## neu3.2 (Exo-alpha-sialidase) in Danio rerio

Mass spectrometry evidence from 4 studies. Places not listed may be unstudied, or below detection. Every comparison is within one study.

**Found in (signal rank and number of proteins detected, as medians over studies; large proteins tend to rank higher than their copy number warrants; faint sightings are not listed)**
sperm	#2300 of 4700 (1 study)
larval trunk	#2800 of 5700 (1 study)
larva	#3400 of 6000 (1 study)

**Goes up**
bbs1 knockout vs wild type [whole eyes of adult zebrafish]: quantified only in bbs1 knockout (n=4)